Title: Rattus norvegicus Mrps12 (Small ribosomal subunit protein uS12m) [D3ZQX3]

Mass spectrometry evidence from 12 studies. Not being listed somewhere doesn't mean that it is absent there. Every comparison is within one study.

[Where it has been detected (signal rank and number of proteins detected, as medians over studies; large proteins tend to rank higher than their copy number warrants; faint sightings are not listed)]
heart	rank 2800 of 5500 (4 studies, 2400 to 4200)
cardiomyocytes	rank 2800 of 5500 (1 study)
atrial cardiomyocytes	rank 2900 of 4400 (1 study)
INS-1E cells	rank 4700 of 10000 (1 study)
INS-1 cells	rank 3400 of 5000 (1 study)
neurointermediate lobe of pituitary	rank 4600 of 6800 (1 study)

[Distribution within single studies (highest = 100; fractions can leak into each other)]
fractions of INS-1E cells: membranes 100, whole 45, nucleus 28

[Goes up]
membrane-enriched fraction of rat L6 myoblast cell line differentiated into myotubes | 7-day myotubes vs undifferentiated myoblasts | 1.6x (n=3)

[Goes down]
neonatal rat ventricular myocytes in culture | Tbx18 transduction vs GFP transduction | 1.3x (n=5)

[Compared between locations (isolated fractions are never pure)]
femoral bone tissue of rats | defect callus with scaffold vs contralateral bone, diabetic rats, 21 days | 1.6x higher (n=4)
Rattus norvegicus INS-1E cells | membrane fraction vs total lysate | 1.8x higher (n=3)
Rattus norvegicus INS-1E cells | nucleus vs total lysate | 1.5x lower (n=3)